Smim15, Small integral membrane protein 15 in Mus musculus [Q3UTD9]

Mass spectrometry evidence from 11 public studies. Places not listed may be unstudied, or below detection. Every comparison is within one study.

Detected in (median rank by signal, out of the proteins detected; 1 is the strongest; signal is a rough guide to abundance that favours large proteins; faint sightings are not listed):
superior mesenteric artery: no. 610 of 2400 (1 study)
pancreatic cancer cells: no. 2500 of 7100 (1 study)
cortical astrocytes: no. 3300 of 6500 (1 study)
lung: no. 4700 of 8800 (2 studies, 3600 to 5800)
thalamus: no. 5600 of 8800 (1 study)

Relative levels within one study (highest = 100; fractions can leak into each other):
fractions of neural stem cells: nucleus 100, cytosol 52, whole 47
fractions of 4T1 cells: motile vesicles 100, blebbisomes 57, 2800 g pellet 28, large extracellular vesicles 10

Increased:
activated vs naive [primary B cells from mouse lymph nodes]: quantified only in Activated control (n=3)
LPS vs untreated, in ROSA control knockout cells [RAW264.7-Dox-Cas9 mouse macrophage cells with Cas9 induced by doxycycline]: 1.6-fold (n=3)

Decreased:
day 3 vs day 0 of reprogramming, wild-type [mouse embryonic fibroblasts and early iPSC colonies during reprogramming with Yamanaka factors]: 2-fold (n=3)
day 3 vs day 0 of reprogramming, CYLD-deficient [mouse embryonic fibroblasts and early iPSC colonies during reprogramming with Yamanaka factors]: 1.7-fold (n=3)
smooth muscle-specific LRP1 knockout vs wild type [superior mesenteric artery of 14-week-old mice]: quantified only in wild type (n=4)

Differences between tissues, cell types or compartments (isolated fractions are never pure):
MoVes vs small EVs [extracellular vesicles from mouse 4T1 breast cancer cells]: quantified only in MoVes (n=3)
MoVes vs large EVs [extracellular vesicles from mouse 4T1 breast cancer cells]: 8.8-fold higher (n=3)
nucleus vs whole cell input [mouse neural stem cells]: 2.1-fold higher (n=4)
nucleus vs cytosol [mouse neural stem cells]: 1.9-fold higher (n=4)